2-isopropylmalate synthase (BT_1858), Bacteroides thetaiotaomicron

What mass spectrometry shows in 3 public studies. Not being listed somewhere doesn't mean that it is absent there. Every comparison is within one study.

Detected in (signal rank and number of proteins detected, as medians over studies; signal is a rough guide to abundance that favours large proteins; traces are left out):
- cultured cells: rank 1200 of 2000 (3 studies)
- cultured cells (Bacteroides thetaiotaomicron with Agathobacter rectalis): rank 1300 of 2000 (1 study)

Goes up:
- whole cells of Bacteroides thetaiotaomicron VPI-5482 | BT1221 (G6PDH) deletion vs wild type | 1.6-fold (n=6)